== Signal peptidase complex catalytic subunit SEC11 (SEC11C) in Sus scrofa [F1SM56] ==

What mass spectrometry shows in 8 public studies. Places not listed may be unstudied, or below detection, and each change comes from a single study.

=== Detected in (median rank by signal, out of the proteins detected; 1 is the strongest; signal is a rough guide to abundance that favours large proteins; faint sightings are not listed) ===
- pancreas  rank 500 of 6500 (2 studies, 280 to 720)
- liver  rank 1000 of 5600 (1 study)
- stomach fundus  rank 710 of 2400 (1 study)
- vocal fold  rank 670 of 1600 (1 study)
- proximal colon  rank 1300 of 3500 (1 study)
- cecum  rank 1800 of 3500 (1 study)
- jejunum  rank 1800 of 3500 (1 study)
- pancreatic ductal organoids  rank 2900 of 8300 (1 study)
- lung  rank 2900 of 6100 (1 study)
- anterior pituitary cells  rank 3700 of 6400 (1 study)